# sf3a1, splicing factor 3A subunit 1 isoform X2, Xenopus tropicalis

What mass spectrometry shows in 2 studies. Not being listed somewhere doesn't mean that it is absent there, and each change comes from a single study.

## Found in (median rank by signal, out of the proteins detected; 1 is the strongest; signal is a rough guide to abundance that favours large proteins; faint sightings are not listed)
embryo | no. 880 of 1900 (1 study)
toe tip with claw | no. 1000 of 2100 (1 study)
toe tip | no. 1100 of 2300 (1 study)
back skin | no. 1200 of 2100 (1 study)